== Mus musculus Armadillo repeat-containing X-linked protein 3 (Armcx3) [Q8BHS6] ==

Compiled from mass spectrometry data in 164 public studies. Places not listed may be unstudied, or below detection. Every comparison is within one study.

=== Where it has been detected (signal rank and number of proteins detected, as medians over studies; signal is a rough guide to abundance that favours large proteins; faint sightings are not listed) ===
pancreas [no. 1600 of 7400 (2 studies, 530 to 2700)]
MIN6 cells [no. 1900 of 8300 (1 study)]
spinal cord stem cell cultures [no. 1700 of 4900 (1 study)]
C2C12 myotubes [no. 1900 of 5300 (2 studies, 1600 to 2200)]
primary myoblasts [no. 1900 of 5000 (2 studies, 1700 to 2000)]
GT1-7 cells [no. 1600 of 3700 (1 study)]
hippocampal neurons [no. 2500 of 7300 (2 studies, 2400 to 2600)]
muscle satellite cells [no. 1600 of 2700 (1 study)]
lymph node fibroblastic reticular cells [no. 1700 of 2800 (1 study)]
C2C12 cells [no. 2500 of 6100 (2 studies, 2400 to 2500)]
pancreatic islets [no. 2900 of 7200 (4 studies, 2400 to 3000)]
cortical neurons [no. 2700 of 6000 (5 studies, 910 to 3600)]
primary neurons [no. 3300 of 9200 (1 study)]
preosteoclasts [no. 2600 of 5600 (1 study)]
dorsal root ganglion [no. 3200 of 7900 (3 studies, 3100 to 3900)]
midbrain [no. 2600 of 5100 (1 study)]
corpus callosum [no. 2700 of 5100 (2 studies, 1800 to 3600)]
hypothalamus [no. 3200 of 6700 (4 studies, 2500 to 4000)]
granulosa cells [no. 2200 of 3200 (1 study)]
Paneth cells (Mus musculus with Salmonella enterica) [no. 2600 of 4600 (1 study)]
prefrontal cortex [no. 3100 of 6200 (3 studies, 2900 to 4500)]
thalamus [no. 3700 of 8800 (1 study)]
cortex [no. 3200 of 6700 (1 study)]
pancreatic epithelial cells [no. 2900 of 5400 (1 study)]
sperm [no. 2600 of 4200 (1 study)]
nucleus accumbens [no. 3000 of 5400 (1 study)]
ovary [no. 3400 of 6900 (2 studies, 3000 to 3800)]
embryonic fibroblasts [no. 3300 of 6500 (13 studies, middle half 2800 to 3700)]
Paneth cells [no. 2800 of 4600 (1 study)]
fibroblasts [no. 3700 of 7900 (1 study)]
bone marrow-derived macrophages [no. 3400 of 6400 (4 studies, 3100 to 3700)]
calvarial osteoblasts [no. 3000 of 4800 (1 study)]
Th2 cells [no. 3700 of 7200 (1 study)]
hippocampus [no. 3400 of 5900 (18 studies, middle half 2900 to 3500)]
neural stem cells [no. 3600 of 6500 (2 studies, 2600 to 4600)]
hematopoietic progenitor cells [no. 3600 of 6600 (1 study)]
gonadal white adipocytes [no. 3900 of 7600 (1 study)]
cerebellum [no. 3700 of 6600 (5 studies, 3000 to 4200)]
retinal progenitor cells [no. 3200 of 4700 (1 study)]
striatum [no. 3700 of 6500 (5 studies, 2900 to 5100)]
skin fibroblasts [no. 3400 of 5400 (1 study)]
colon epithelium (Mus musculus with Citrobacter rodentium) [no. 3700 of 6300 (1 study)]
brain [no. 3700 of 6100 (21 studies, middle half 2800 to 3900)]
cultured microglia [no. 4000 of 7000 (1 study)]
dentate gyrus [no. 3300 of 4700 (1 study)]
immortalized bone marrow-derived macrophages [no. 3800 of 6300 (1 study)]
cerebral cortex [no. 4000 of 6900 (6 studies, 2500 to 4300)]
splenic red pulp macrophages [no. 3900 of 6400 (1 study)]
sciatic nerve [no. 4000 of 6700 (2 studies, 3900 to 4100)]
cortical neurons (Mus musculus with West Nile virus) [no. 3400 of 4800 (1 study)]
retina [no. 4000 of 6500 (4 studies, 3000 to 4400)]
BV-2 cells [no. 4500 of 8100 (1 study)]
blood progenitor cells [no. 4500 of 8300 (1 study)]
skeletal muscle [no. 4400 of 7500 (2 studies, 2900 to 5800)]
tenocytes [no. 4100 of 6200 (1 study)]
glomeruli [no. 5100 of 9700 (1 study)]
diaphragm [no. 4100 of 6100 (1 study)]
liver sinusoidal endothelial cells [no. 4300 of 6500 (1 study)]
J774A.1 cells [no. 4100 of 5900 (1 study)]
hepatocytes [no. 4700 of 7700 (2 studies, 4000 to 5400)]
embryo head [no. 4600 of 7400 (1 study)]
cardiac outflow tract [no. 4300 of 6200 (1 study)]
podocytes [no. 4700 of 7400 (1 study)]
stomach [no. 5000 of 8000 (2 studies, 4800 to 5200)]
lung [no. 5300 of 9100 (3 studies, 5000 to 5800)]
lymph node T cells [no. 4800 of 7000 (1 study)]
somites [no. 5000 of 7500 (1 study)]
thoracic aorta [no. 5200 of 7900 (1 study)]
liver [no. 5400 of 8600 (5 studies, 3900 to 6600)]
kidney [no. 5600 of 8700 (2 studies, 4100 to 7000)]
visceral adipose tissue [no. 5800 of 8700 (1 study)]
subcutaneous adipose tissue [no. 5900 of 8700 (1 study)]

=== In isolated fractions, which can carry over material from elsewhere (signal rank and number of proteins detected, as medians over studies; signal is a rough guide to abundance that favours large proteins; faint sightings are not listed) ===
C2C12 cells, nucleus [no. 1400 of 5800 (1 study)]
bone marrow, membranes [no. 2100 of 8900 (1 study)]

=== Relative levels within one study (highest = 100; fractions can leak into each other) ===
cultured microglia 100, BV-2 cells 91, microglia 30
brain 100, liver 30, kidney 24
dorsal root ganglion 100, dorsal spinal cord 68, sciatic nerve 65, paw skin 33

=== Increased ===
activated vs naive, in primary B cells from mouse lymph nodes: quantified only in Activated control (n=3)
anti-CD40 + IL-4 (40 h) vs naive, in B cells purified from lymph nodes of adult C57BL/6 mice: quantified only in CD40 + IL-4 (n=3)
anti-IgM + anti-CD40 (40 h) vs naive, in B cells purified from lymph nodes of adult C57BL/6 mice: quantified only in IgM + CD40 (n=3)
anti-IgM + anti-CD40 + IL-4 (40 h) vs naive, in B cells purified from lymph nodes of adult C57BL/6 mice: quantified only in IgM + CD40 + IL-4 (n=3)
anti-IgM + IL-4 (40 h) vs naive, in B cells purified from lymph nodes of adult C57BL/6 mice: quantified only in IgM + IL-4 (n=3)
CD3/CD28 activation for 48 h vs non-stimulated, empty vector, in primary CD4+ T cells from mice transduced with an empty vector: 1.9x (n=4)
wild-type C. rodentium-attached cells (6 dpi) vs uninfected, in EpCAM+ colonic epithelial cells sorted from distal colon of C57BL/6 mice: 2.2x (n=3)
CRM12 C. rodentium-attached cells (6 dpi) vs uninfected, in EpCAM+ colonic epithelial cells sorted from distal colon of C57BL/6 mice: 2.2x (n=3)
LB100 vs control shRNA without drug, both after 3 h telomere uncapping at 37 °C, in TRF2ts Trf2-/-;p53-/- mouse embryonic fibroblasts: 1.6x (n=3)
72 h vs 0 h, in mouse embryonic stem cell-derived gastruloids: 2x (n=3)
120 h vs 0 h, in mouse embryonic stem cell-derived gastruloids: 1.6x (n=3)
wild-type Citrobacter rodentium infection vs uninfected, in intestinal epithelial cells isolated from the colon of mice: 1.9x (n=2)
CDAHFD vs regular chow, in liver of mice: 2.3x (n=6)
CCl4 vs olive oil control, in liver of male C57BL/6 mice: 1.4x (n=3)
ERK inhibitor (24 h) vs DMSO, in primary myoblasts isolated from mouse gastrocnemius muscle and expanded in culture: 1.7x (n=3)

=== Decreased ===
Zbed6 knockout vs wild type, in C2C12 mouse myoblast cells: 2x
day 4 neutrophils vs day 0 progenitors, control cells, in neutrophils differentiated from mouse Hoxb8 cells for 4 days vs mouse Hoxb8 cell-derived progenitors, before differentiation: 1.8x (n=3)
Foxn1 overexpression vs GFP control, both in hypoxia, in cultured mouse keratinocytes co-cultured with dermal fibroblasts: 1.8x
4 weeks vs 1 week of age, in kidney of C57BL/6J mice: 2.4x (n=10)
IL-4 vs untreated, in cultured primary mouse mast cells: 2.2x (n=4)
IgE and IL-4 vs untreated, in cultured primary mouse mast cells: 2.7x (n=4)
low arginine vs normal arginine medium, both with DMSO, in mouse MBEC4 brain microvascular endothelial cells: 1.8x (n=3)
low arginine vs normal arginine medium, both with GCN2iB, in mouse MBEC4 brain microvascular endothelial cells: 1.7x (n=3)
cycloheximide vs control, in mouse NIH/3T3 fibroblasts: 1.7x (n=4)
4 weeks vs 1 week of age, in spleen of C57BL/6J mice: 1.6x (n=10)

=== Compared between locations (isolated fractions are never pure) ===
kidney vs brain, in Mus musculus: 4.3x lower (n=2)
liver vs brain, in Mus musculus: 3.4x lower (n=2)

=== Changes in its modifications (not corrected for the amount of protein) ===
S61 phosphorylation (Q8BHS6): 450 mOsm/l medium vs 350 mOsm/l control, both at 37 °C, in quiescent primary lung fibroblasts from mice, grown to confluence in culture: 1.4x higher (n=2)